## lexA, LexA repressor in Streptomyces albus

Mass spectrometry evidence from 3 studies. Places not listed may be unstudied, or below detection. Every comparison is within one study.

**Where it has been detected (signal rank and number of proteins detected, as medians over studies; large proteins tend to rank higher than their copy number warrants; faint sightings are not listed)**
* cultured cells	rank 1000 of 1700 (3 studies, 540 to 1100)

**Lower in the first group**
* 1 copy of CYP119 vs control strain without CYP119, in Streptomyces albus cultures grown in test tubes for 1 day: 9.8-fold (n=6)
* 3 copies of CYP119 vs control strain without CYP119, in Streptomyces albus cultures grown in test tubes for 1 day: 15-fold (n=6)